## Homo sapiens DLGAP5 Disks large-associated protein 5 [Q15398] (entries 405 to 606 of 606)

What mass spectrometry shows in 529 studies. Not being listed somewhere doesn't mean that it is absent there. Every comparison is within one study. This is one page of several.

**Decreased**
- embryoid bodies differentiated from human HS980 embryonic stem cells vs human HS980 embryonic stem cells | embryoid body differentiation vs undifferentiated stem cells | 2x (n=3)
- FACS-sorted erythroid cells from in vitro differentiation of human CD34+ hematopoietic stem and progenitor cells | orthochromatic stage vs polychromatophilic stage | 2.6x (n=4)
- human EW-3 Ewing sarcoma cells with doxycycline-inducible EWSR1-ERG shRNA | doxycycline-induced EWSR1-ERG knockdown vs untreated | 2.1x (n=3)
- patient-derived GNS166 glioma stem cells cultured as adherent neural stem cell cultures | 5 µM FRB44 vs untreated | 3.6x (n=4)
- patient-derived GNS166 glioma stem cells cultured as adherent neural stem cell cultures | 5 µM FRB56 vs untreated | 3.6x (n=4)
- human GSC456 glioblastoma stem cells | YRDC knockdown vs control knockdown, both in high threonine medium | 1.7x (n=4)
- human HAP1 cells | USP18 knockout vs wild type, both treated with IFN | 1.6x (n=3)
- human HAP1 cells | IFNα2a vs untreated, in USP18 knockout | 1.9x (n=3)
- human HCC827 lung adenocarcinoma cells | gefitinib-resistant HCC827/GR vs parental HCC827 | 5.2x (n=3)
- human HCCLM3 hepatocellular carcinoma cells | TGFB1 (10 ng/mL, 48 h) vs untreated | quantified only in untreated (n=3)
- human HEK293 cells | MRPS27 knockout vs wild type | 1.8x (n=4)
- human HEK293 cells | BI03058451 (1 µM, 24 h) vs DMSO | 1.5x (n=3)
- human HEK293 cells | cycloheximide (100 µg/ml, 24 h) vs DMSO | 1.5x (n=3)
- human HEK293 cells | CC-885 (1 µM, 24 h) vs DMSO | 1.4x (n=3)
- FBXO31-knockout human HEK293T cells carrying Shield-1-inducible DD-FLAG-FBXO31 | FBXO31 D334N vs wild-type FBXO31, both induced with Shield-1 for 12 h | 1.5x (n=3)
- human HEK293T cells | cysteine-free medium vs complete medium (24 h) | 1.8x (n=4)
- human Hs578T breast cancer cells | CD44 siRNA knockdown vs control | 1.5x (n=3)
- human HT-1080 fibrosarcoma cells | RSL3 vs vehicle (DMSO) | 1.7x (n=3)
- human HT29 colorectal cancer cells | PHD2 and GSTP1 double knockout vs control | 2.9x (n=3)
- human hTERT RPE-1 retinal pigment epithelial cells | ionizing radiation-induced senescence vs proliferating cells | 6.8x (n=4)
- human Huh7 hepatoma cells | 10 mM FAC with copper vs untreated | 1.8x (n=4)
- NP-40-insoluble fraction of human IMR90 lung fibroblasts | replicative senescent vs proliferative | 2.2x (n=4)
- NP-40-insoluble fraction of human IMR90 lung fibroblasts | replicative senescent vs proliferative, both ATP-supplemented | 2.3x (n=4)
- NP-40-soluble fraction of human IMR90 lung fibroblasts | replicative senescent vs proliferative | 2.1x (n=4)
- NP-40-soluble fraction of human IMR90 lung fibroblasts | replicative senescent vs proliferative, both ATP-supplemented | 1.8x (n=4)
- total lysate of human IMR90 lung fibroblasts | replicative senescent vs proliferative | 2.2x (n=4)
- proliferative early-passage human IMR90 lung fibroblasts | Inflachromene (5 days) vs untreated | quantified only in untreated (n=3)
- proliferative early-passage human IMR90 lung fibroblasts | serum starvation (0.01% FBS, 1 day) vs complete medium | 11x (n=3)
- proliferative early-passage human IMR90 lung fibroblasts | hydrogen peroxide (2 h, lysed 24 h later) vs untreated | 2.4x (n=3)
- human IMR90 lung fibroblasts | replicative senescence vs proliferative cells | 1.7x (n=4)
- human hiPSC-derived Ngn2-induced neurons vs human hiPSCs | Ngn2-induced neurons (18 days) vs hiPSCs | 29x (n=2)
- H9 human embryonic stem cells differentiating into induced neurons by NGN2 induction | day 2 vs day 0 of neuronal differentiation | 1.4x (n=2)
- H9 human embryonic stem cells differentiating into induced neurons by NGN2 induction | day 4 vs day 0 of neuronal differentiation | 3.1x (n=2)
- H9 human embryonic stem cells differentiating into induced neurons by NGN2 induction | day 6 vs day 0 of neuronal differentiation | 3.1x (n=2)
- H9 human embryonic stem cells differentiating into induced neurons by NGN2 induction | day 8 vs day 0 of neuronal differentiation | 3.5x (n=2); this study has 2 more such comparisons
- human iPSC-derived NGN2-induced glial-free excitatory neurons (igNeurons) differentiated from iPSCs | 9 days of differentiation vs undifferentiated iPSCs | quantified only in iPSC day 0 (n=3)
- human iPSC-derived NGN2-induced glial-free excitatory neurons (igNeurons) differentiated from iPSCs | day 40 neurons vs undifferentiated iPSCs | quantified only in iPSC day 0 (n=3)
- human iPSC-derived cells carrying doxycycline-inducible NGN2, cultured feeder-free | day 7 of neuronal induction vs undifferentiated iPSCs | quantified only in iPSC (n=3)
- human iPSC-derived cells carrying doxycycline-inducible NGN2, cultured feeder-free | day 14 of neuronal induction vs undifferentiated iPSCs | 17x (n=3)
- decellularized extracellular matrix deposited by iPSC-derived cardiac fibroblasts | pro-fibrotic conditions (no bFGF, higher seeding density) vs control (bFGF) | quantified only in Control (n=3)
- human iPSC-derived endothelial cells vs human induced pluripotent stem cells | iPSC-derived endothelial cells (day 21) vs undifferentiated iPSCs | 16x (n=3)
- human induced pluripotent stem cells differentiated into keratinocytes in culture | day 17 of differentiation vs day 0 | 11x (n=5)
- human KOLF2.1J iPSCs differentiated into neurons in culture | day 3 of neuronal differentiation vs undifferentiated iPSCs | 2.7x (n=5)
- human KOLF2.1J iPSCs differentiated into neurons in culture | day 7 of neuronal differentiation vs undifferentiated iPSCs | 16x (n=5)
- human KOLF2.1J iPSCs differentiated into neurons in culture | day 10 of neuronal differentiation vs undifferentiated iPSCs | 31x (n=5)
- human KOLF2.1J iPSCs differentiated into neurons in culture | day 14 of neuronal differentiation vs undifferentiated iPSCs | 15x (n=5); this study has 2 more such comparisons
- human NGN3-inducible iPSC-derived neurons (NGN3m line) differentiated in culture | day 3 vs day 0 of doxycycline-induced NGN3 differentiation | 2.8x (n=3)
- human NGN3-inducible iPSC-derived neurons (NGN3m line) differentiated in culture | day 5 vs day 0 of doxycycline-induced NGN3 differentiation | 37x (n=3)
- human NGN3-inducible iPSC-derived neurons (NGN3m line) differentiated in culture | day 5 vs day 3 of doxycycline-induced NGN3 differentiation | 13x (n=3)
- human Ff-I01 iPSCs differentiated into hepatocyte-like cells in 2D culture | day 4 of differentiation vs day 0 iPSCs | 4.3x (n=2)
- human Ff-I01 iPSCs differentiated into hepatocyte-like cells in 2D culture | day 7 of differentiation vs day 0 iPSCs | 5.5x (n=3)
- human Ff-I01 iPSCs differentiated into hepatocyte-like cells in 2D culture | day 9 of differentiation vs day 0 iPSCs | 4.1x (n=3)
- human Ff-I01 iPSCs differentiated into hepatocyte-like cells in 2D culture | day 11 of differentiation vs day 0 iPSCs | 7.7x (n=3); this study has 3 more such comparisons
- human K029A melanoma cells | pitavastatin (24 h) vs DMSO, in BRAF-inhibitor resistant cells | 2x (n=3)
- chronically BRAF-inhibitor adapted human K029A melanoma cells | pitavastatin (24 h) vs DMSO, in LacZ-expressing cells | 1.5x (n=3)
- human K562 cells with SNORD127 gene inactivated | PMA vs untreated, in SNORD127-inactivated cells | 2.7x (n=3)
- human K562 cells with SNORD98 gene inactivated | PMA vs untreated, in SNORD98-inactivated cells | 2x (n=4)
- human K562 cells with SNORD91A gene inactivated | PMA vs untreated, in SNORD91A-inactivated cells | 3.3x (n=4)
- human K562 chronic myeloid leukemia cells and their imatinib-resistant derivative ImR | imatinib-resistant ImR vs parental K562, both drug-free | 1.3x (n=4)
- immortalized human KM155C25 skeletal muscle satellite cells | differentiation day 1 (24 h) vs proliferating myoblasts (day -1) | 2.4x (n=3)
- immortalized human KM155C25 skeletal muscle satellite cells | differentiation day 2 (48 h) vs proliferating myoblasts (day -1) | 4.8x (n=3)
- immortalized human KM155C25 skeletal muscle satellite cells | differentiation day 3 (72 h) vs proliferating myoblasts (day -1) | 5.1x (n=3)
- immortalized human KM155C25 skeletal muscle satellite cells | differentiation day 4 (96 h) vs proliferating myoblasts (day -1) | 4.8x (n=3)
- human LNCaP cells grown in charcoal-stripped serum medium | 10 nM R1881 vs ethanol vehicle | 1.7x (n=3)
- human LNCaP cells | compound T (48 h) vs DMSO | 3.8x (n=3)
- human MCF7 breast cancer cells | STARD7 shRNA knockdown vs control shRNA | 2.7x (n=3)
- human MCF7 breast cancer cells | tamoxifen-resistant (TAMR) cells with 4-hydroxytamoxifen vs parental cells in normal medium | 1.6x (n=3)
- human MDA-MB-231 breast cancer cells | CD44 siRNA knockdown vs control | 1.4x (n=3)
- human MDA-MB-231 breast cancer cells | palbociclib (7 days) vs DMSO, in serum-containing medium | 3.1x (n=2)
- human MDA-MB-231 breast cancer cells | palbociclib (7 days) vs DMSO, serum-free medium for the last 24 h | 2.6x (n=3)
- serum-free culture medium of human MDA-MB-231 breast cancer cells | palbociclib (7 days) vs DMSO | 1.5x (n=3)
- human MDA-MB-231 breast cancer cells | 500 nM HSND80 (24 h) vs DMSO | 2.5x (n=4)
- Mel-167 circulating melanoma tumor cell line with doxycycline-inducible CTTN shRNA | doxycycline-induced CTTN knockdown vs uninduced | 3.6x (n=3)
- human mesenchymal stem cells during induced adipogenic differentiation | day 2 vs day 0 of adipogenic induction, no inhibitor | 3.9x (n=3)
- human MHH-ES-1 Ewing sarcoma cells with doxycycline-inducible EWSR1-FLI1 shRNA | doxycycline-induced EWSR1-FLI1 knockdown vs untreated | 1.7x (n=3)
- human MIA PaCa-2 pancreatic cancer cells | JPH203 vs untreated | 1.8x (n=3)
- human MM.1S multiple myeloma cells | palbociclib (24 h) vs DMSO | 2.2x (n=2)
- human MM.1S multiple myeloma cells | YKL-06-102 (24 h) vs DMSO | 1.8x (n=2)
- human MM.1S multiple myeloma cells | E14 (1 µM, 18 h) vs DMSO | 1.5x (n=4)
- human MO3.13 oligodendroglial cell line | PMA vs untreated | 1.8x (n=3)
- human NB1 neuroblastoma cells | ALKAL2 with lorlatinib vs ALKAL2 alone, 24 h | 1.6x (n=2)
- human NCI-H1944 lung adenocarcinoma cells | IFN-γ (48 h) vs no IFN-γ, both with negative control siRNA | 1.5x (n=3)
- human NCI-H1944 lung adenocarcinoma cells | IFN-γ (24 h) vs no IFN-γ, both with PTP4A1 siRNA | 1.4x (n=3)
- human NCI-H1944 lung adenocarcinoma cells | IFN-γ (48 h) vs no IFN-γ, both with PTP4A1 siRNA | 1.9x (n=3)
- human NCI-H660 cells | compound T (48 h) vs DMSO | 1.8x (n=3)
- 3D neural stem cell spheroids derived from human SBAD2 iPSCs by neural induction vs human SBAD2 induced pluripotent stem cells | day 21 neural stem cells vs day 0 iPSCs | quantified only in hiPSC D0 (n=5)
- human OMM2.5 uveal melanoma cells expressing Cas9 with a doxycycline-inducible CDS2 sgRNA | doxycycline-induced CDS2 knockout vs DMSO vehicle | 3.4x (n=3)
- human PANC-1 pancreatic cancer cells | RMC-7977 (24 h) vs DMSO | 1.7x (n=3)
- human PANC-1 pancreatic cancer cells | RMC-7977 (168 h) vs DMSO | 2.4x (n=3)
- human pancreatic ductal adenocarcinoma cells | sotorasib (3 days) vs DMSO | 1.6x (n=3)
- human pancreatic ductal adenocarcinoma cells | sotorasib (5 days) vs DMSO | 1.8x (n=3)
- pancreatic cells differentiated in vitro from human embryonic stem cell line HUES8 | day 59 duct-like organoids vs day 13 pancreatic progenitors | 2.5x (n=3)
- human PaTu-8902 pancreatic cancer cells | 5 uM brequinar (24 h) vs DMSO | 1.4x (n=3)
- human PaTu-8902 pancreatic cancer cells | 500 nM brequinar (7 days) vs DMSO | 1.6x (n=3)
- human PaTu-8902 pancreatic cancer cells | 5 uM brequinar (7 days) vs DMSO | 1.7x (n=3)
- human PaTu-8988T pancreatic cancer cells | 5 uM brequinar (24 h) vs DMSO | 1.4x (n=3)
- human PC3 cells | compound T (48 h) vs DMSO | 2.5x (n=3)
- human PC-3 prostate cancer cells | β-boswellic acid (50 µM, 48 h) vs untreated | 3.5x (n=3)
- human RC-K8 lymphoma cell clones | ZNF217 knockout vs wild type | 1.6x (n=4)
- human ReNcell neural stem cells differentiated into neurons | day 3 vs day 0 of neuronal induction, 2D culture | 14x (n=2)
- human ReNcell neural stem cells differentiated into neurons | day 8 vs day 0 of neuronal induction, 2D culture | 13x (n=2)
- human ReNcell neural stem cells differentiated into neurons | day 18 vs day 0 of neuronal induction, 2D culture | 3.8x (n=2)
- human ReNcell neural stem cells differentiated into neurons | day 3 vs day 0 of neuronal induction, 3D culture | 3.2x (n=2); this study has 2 more such comparisons
- human SH-SY5Y neuroblastoma cells | differentiated vs undifferentiated, wild type | 1.5x (n=3)
- human SH-SY5Y neuroblastoma cells | differentiation for 10 days vs undifferentiated, wild type | 22x (n=3)
- human SKBR3 cells | 10-fold excess cysteine vs complete medium (24 h) | 1.6x (n=3)
- human SK-ES-1 Ewing sarcoma cells with doxycycline-inducible EWSR1-FLI1 shRNA | doxycycline-induced EWSR1-FLI1 knockdown vs untreated | 1.9x (n=3)
- human pluripotent stem cells differentiating into cerebral organoids | 4 days vs 0 min of differentiation | 1.4x (n=4)
- human pluripotent stem cells differentiating into cerebral organoids | 8 days vs 0 min of differentiation | 1.7x (n=4)
- human SW1222 colorectal cancer cells | hypoxia vs normoxia, both at pH 6.4 | 3x (n=3)
- human SW1222 colorectal cancer cells | acidic pH 6.4 vs pH 7.4, both in hypoxia | 2.3x (n=3)
- human SW620 colorectal adenocarcinoma cells vs human SW480 colorectal adenocarcinoma cells | SW620 vs SW480 cells | 1.7x (n=3)
- intact dorsal forebrain-enriched telencephalic organoids grown from human H9 embryonic stem cells | day 60 vs day 40 | 1.7x (n=3)
- human THP-1 cells | Semliki Forest virus infection vs mock | 5.1x (n=4)
- human naive pluripotent stem cells differentiated in 2D culture toward trophectoderm | 2% DMSO vs N2B27 medium without DMSO | 1.6x
- human U2OS osteosarcoma cells | Nutlin-3a (24 h) vs DMSO, in parental cells | 2.4x (n=10)
- human U2OS osteosarcoma cells | Nutlin-3a (24 h) vs DMSO, in RFX7 knock-out cells | 2.9x (n=10)
- human VL-17A cells (HepG2 derivative overexpressing alcohol dehydrogenase and CYP2E1) | 100 mM ethanol for 48 h vs untreated | 2.6x (n=5)
- human WERI-RB1 retinoblastoma cells | etoposide-resistant WERI-ETOR vs parental WERI-RB1 | 1.9x (n=5)
- human WI-38 fibroblast cells | aging vs control | 11x

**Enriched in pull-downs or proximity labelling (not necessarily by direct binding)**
- streptavidin pull-downs of biotinylated proteins from human HEK293 Flp-In T-REx cells carrying BirA*-FLAG-HDLBP | BirA*-FLAG-HDLBP induced (doxycycline) vs uninduced, both with biotin | quantified only in HDLBP BioID (n=2)
- anti-FLAG pull-downs from human HEK293T cells | FLAG-SCRIB pull-down vs control pull-down | quantified only in SCRIB bait (n=9)
- streptavidin pull-downs from human HEK293T cells expressing TurboID, treated with biotin | TurboID-FOXQ1 pull-down vs TurboID alone | quantified only in TurboID-FOXQ1 (n=4)
- streptavidin-bead pull-downs from human HEK293T cell lysate | nucleosome pull-down vs empty beads | quantified only in nucleosome (n=3)
- streptavidin-bead pull-downs from human HEK293T cell lysate | chromatosome (unmodified H1.2) pull-down vs empty beads | quantified only in chromatosome unmodified (n=3)
- streptavidin pull-downs from human SH-SY5Y cells stably expressing myc-APEX2-CCNF | APEX2-CCNF biotinylation with biotin-phenol vs without biotin-phenol | 5.1x (n=3)

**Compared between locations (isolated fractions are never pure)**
- Homo sapiens | fibroblasts vs iPSCs | 2.2x lower (n=3)
- Homo sapiens | foreskin fibroblasts vs H9 embryonic stem cells | 1.8x lower (n=3)
- Homo sapiens | foreskin fibroblasts vs HS980 embryonic stem cells | 2x lower (n=3)
- Homo sapiens HEK293F cells | nuclear fraction vs cytoplasmic fraction | 2.9x lower (n=4)
- human HEK293T cells expressing cleavable epitope-tagged REEP5 | microsomes vs cell lysate | 1.4x lower (n=3)
- human HEK293T cells expressing cleavable epitope-tagged SEC61b | microsomes vs cell lysate | 1.5x lower (n=3)
- Homo sapiens | HepG2 cells vs PH5CH hepatocytes | 5.1x lower (n=3)
- Homo sapiens | HT-29 cells vs iPSCs | 2.8x lower (n=3)
- Homo sapiens | HUVECs vs iPSCs | 5x lower (n=3)
- Homo sapiens | hiPS cells vs HEK293 cells, both carrying inducible KRAB-dCas9 | 2.6x higher (n=3)
- Homo sapiens | KURAMOCHI vs NIHOVCAR3 cells | 5.3x lower (n=6)
- human neural stem cells | nucleus vs whole cell input | 3.3x higher (n=4)
- human neural stem cells | nucleus vs cytosol | 6.3x higher (n=4)
- Homo sapiens | PC3 vs 22RV1 cells, both vehicle controls in full medium | 4.6x higher (n=2)
- Homo sapiens | RKO cells vs iPSCs | 2.1x lower (n=3)

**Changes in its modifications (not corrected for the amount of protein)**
- S306 phosphorylation (Q15398): human BL-2 Burkitt lymphoma cells | 30 min anti-IgM stimulation vs unstimulated, both with DMSO solvent | 3.1x lower (n=2)
- S332 phosphorylation (Q15398): human BL-2 Burkitt lymphoma cells | 30 min anti-IgM stimulation vs unstimulated, both with DMSO solvent | 3.8x higher (n=2)
- S332 phosphorylation (Q15398): human BT-474 cells | 10% serum (10 min) vs untreated | 33x higher (n=4)
- S332 phosphorylation (Q15398): human cardiac myocytes (HCM) in culture | 10% serum (10 min) vs untreated | 12x higher (n=4)
- S332 phosphorylation (Q15398): human DLD-1 cells | 10% serum (10 min) vs untreated | 56x higher (n=4)
- S332 phosphorylation (Q15398): human HaCaT cells | 10% serum (10 min) vs untreated | 31x higher (n=4)
- S332 phosphorylation (Q15398): human MIA PaCa-2 cells | 10% serum (10 min) vs untreated | 2.1x higher (n=4)
- S332 phosphorylation (Q15398): human ML-1 cells | 10% serum (10 min) vs untreated | 22x higher (n=4)
- S332 phosphorylation (Q15398): human retinal pigment epithelial cells | USP7 inhibitor (4 h) vs untreated | 1.5x higher (n=2)
- S332 phosphorylation (Q15398): human retinal pigment epithelial cells | okadaic acid vs untreated | 1.9x higher (n=3)
- S415 phosphorylation (Q15398): human BL-2 Burkitt lymphoma cells | 30 min anti-IgM stimulation vs unstimulated, both with DMSO solvent | 2.4x higher (n=2)
- S415 phosphorylation (Q15398): human retinal pigment epithelial cells | okadaic acid vs untreated | 3.3x higher (n=3)
- S618 phosphorylation (Q15398): human ML-1 cells | 10% serum (10 min) vs untreated | 30x lower (n=4)
- S618 phosphorylation (Q15398): human PANC-1 pancreatic carcinoma cells | vvDD-IL2 vaccinia virus infection vs mock | 1.9x lower (n=4)
- S618 phosphorylation (Q15398): human retinal pigment epithelial cells | USP7 inhibitor (2 h) vs untreated | 2x higher (n=3)
- S618 phosphorylation (Q15398): human retinal pigment epithelial cells | USP7 inhibitor (4 h) vs untreated | 2.6x higher (n=2)
- S618 phosphorylation (Q15398): human retinal pigment epithelial cells | okadaic acid vs untreated | 1.3x higher (n=3)
- S662 phosphorylation (Q15398): human BL-2 Burkitt lymphoma cells | 30 min anti-IgM stimulation vs unstimulated, both with DMSO solvent | 1.4x lower (n=2)
- S662 phosphorylation (Q15398): human foreskin fibroblast HFF-1 cells | monkeypox virus infection (12 h) vs mock | 1.8x lower (n=5)
- S662 phosphorylation (Q15398): human MIA PaCa-2 pancreatic cancer cells | MRTX1257 (24 h) vs DMSO | 1.6x lower (n=4)
- S662 phosphorylation (Q15398): human RPE1 epithelial cells | DYRK1B-SFB overexpression (doxycycline, 36 h) vs DYRK1B control line | 2.7x lower (n=2)
- S662 phosphorylation (Q15398): human U251 glioblastoma cells | 10 µM ALGERNON (72 h) vs untreated | 1.8x higher (n=4)
- S67 phosphorylation (Q15398): human PANC-1 pancreatic carcinoma cells | vvDD-IL2 vaccinia virus infection vs mock | 1.4x higher (n=4)
- S689 phosphorylation (Q15398): human ACHN kidney cancer cells with RICTOR shRNA vs human ACHN kidney cancer cells with scrambled shRNA | RICTOR shRNA vs scrambled shRNA, both not irradiated | 13x higher (n=4)
- S690 phosphorylation (Q15398): human HaCaT cells | 10% serum (10 min) vs untreated | 62x higher (n=4)
- S725 phosphorylation (Q15398): human BL-2 Burkitt lymphoma cells | 30 min anti-IgM stimulation vs unstimulated, both with DMSO solvent | 2x lower (n=2)
- S725 phosphorylation (Q15398): human U251 glioblastoma cells | 10 µM ALGERNON (72 h) vs untreated | 2.2x higher (n=4)
- S757 phosphorylation (Q15398): FACS-sorted erythroid cells from in vitro differentiation of human CD34+ hematopoietic stem and progenitor cells | orthochromatic stage vs polychromatophilic stage | 3.9x lower (n=4)
- S767 phosphorylation (Q15398): human cardiac myocytes (HCM) in culture | 10% serum (10 min) vs untreated | 5.7x lower (n=4)
- S767 phosphorylation (Q15398): human pluripotent stem cells differentiating into cerebral organoids | 8 days vs 0 min of differentiation | 1.5x lower (n=4)
- S767 phosphorylation (Q15398): human U251 glioblastoma cells | 10 µM ALGERNON (72 h) vs untreated | 2.4x higher (n=4)
- S774 phosphorylation (Q15398): human foreskin fibroblast HFF-1 cells | monkeypox virus infection (24 h) vs mock | quantified only in MPXV 24 h (n=5)
- S774 phosphorylation (Q15398): human OVCAR5 ovarian cancer cells | cisplatin for 24 h vs untreated, V5 control cells | 2.9x higher (n=4)
- S774 phosphorylation (Q15398): human OVCAR5 ovarian cancer cells | cisplatin for 24 h vs untreated, V5-CT45 cells | 1.8x higher (n=4)
- S774 phosphorylation (Q15398): human PANC-1 pancreatic carcinoma cells | vvDD-IL2 vaccinia virus infection vs mock | 1.5x higher (n=4)
- S777 phosphorylation (Q15398): human 5637 bladder cancer cells | hypoxia and glucose deprivation vs normoxia and glucose-replete | quantified only in 5637 normoxia (n=3)
- S777 phosphorylation (Q15398): human A549 cells | HBSS starvation (1 h) vs fed DMEM | 2x lower (n=6)
- S777 phosphorylation (Q15398): human BL-2 Burkitt lymphoma cells | 30 min anti-IgM stimulation vs unstimulated, both with DMSO solvent | 1.5x lower (n=2)
- S777 phosphorylation (Q15398): FACS-sorted erythroid cells from in vitro differentiation of human CD34+ hematopoietic stem and progenitor cells | orthochromatic stage vs polychromatophilic stage | 4.7x lower (n=4)
- S777 phosphorylation (Q15398): human MIA PaCa-2 pancreatic cancer cells | MRTX1257 (24 h) vs DMSO | 2x lower (n=4)
- S777 phosphorylation (Q15398): human OVCAR5 ovarian cancer cells | cisplatin for 24 h vs untreated, V5-CT45 cells | 3.4x higher (n=4)
- S777 phosphorylation (Q15398): human pluripotent stem cells differentiating into cerebral organoids | 4 days vs 0 min of differentiation | 1.3x lower (n=4)
- S777 phosphorylation (Q15398): human pluripotent stem cells differentiating into cerebral organoids | 8 days vs 0 min of differentiation | 1.4x lower (n=4)
- S777 phosphorylation (Q15398): human SW837 colorectal cancer cells | MRTX1257 (72 h) vs DMSO | 1.5x lower (n=4)
- S787 phosphorylation (Q15398): human PANC-1 pancreatic carcinoma cells | vvDD-IL2 vaccinia virus infection vs mock | 1.4x higher (n=4)
- S806 phosphorylation (Q15398): human HCT116 cells | Salmonella infection (30 min) vs uninfected | 1.9x higher (n=3)
- S806 phosphorylation (Q15398): human OVCAR5 ovarian cancer cells | cisplatin for 24 h vs untreated, V5-CT45 cells | 3.7x higher (n=4)
- S806 phosphorylation (Q15398): human retinal pigment epithelial cells | USP7 inhibitor (2 h) vs untreated | 1.3x higher (n=3)
- S806 phosphorylation (Q15398): human retinal pigment epithelial cells | okadaic acid vs untreated | 1.3x higher (n=3)
- S812 phosphorylation (Q15398): human OVCAR5 ovarian cancer cells | cisplatin for 24 h vs untreated, V5-CT45 cells | 3.7x higher (n=4)
- S812 phosphorylation (Q15398): human U251 glioblastoma cells | 10 µM ALGERNON (72 h) vs untreated | 2x higher (n=4)
- T329 phosphorylation (Q15398): human cardiac myocytes (HCM) in culture | 10% serum (10 min) vs untreated | 6.8x higher (n=4)
- T329 phosphorylation (Q15398): human DLD-1 cells | 10% serum (10 min) vs untreated | 2.7x higher (n=4)
- T329 phosphorylation (Q15398): human HaCaT cells | 10% serum (10 min) vs untreated | 2.1x higher (n=4)
- T329 phosphorylation (Q15398): human ML-1 cells | 10% serum (10 min) vs untreated | 1.8x higher (n=4)
- T329 phosphorylation (Q15398): human SW-480 colorectal adenocarcinoma cells | LB-100 (4 µM, 12 h) vs untreated | 3.5x higher (n=4)
- T344 phosphorylation (Q15398): human BL-2 Burkitt lymphoma cells | 30 min anti-IgM stimulation vs unstimulated, both with DMSO solvent | 2.1x lower (n=2)
- T639 and/or S642 phosphorylation (Q15398): human retinal pigment epithelial cells | USP7 inhibitor (4 h) vs untreated | 1.8x higher (n=2)
- T661 phosphorylation (Q15398): human OVCAR-8 ovarian cancer cells | brigatinib (2.5 µM, 24 h) vs untreated | 1.5x higher (n=3)
- T661 phosphorylation (Q15398): human RPE1 epithelial cells | DYRK1B-SFB overexpression (doxycycline, 36 h) vs DYRK1B control line | 2.3x lower (n=2)
- Y341 phosphorylation (Q15398): human MIA PaCa-2 cells | 10% serum (10 min) vs untreated | 71x higher (n=4)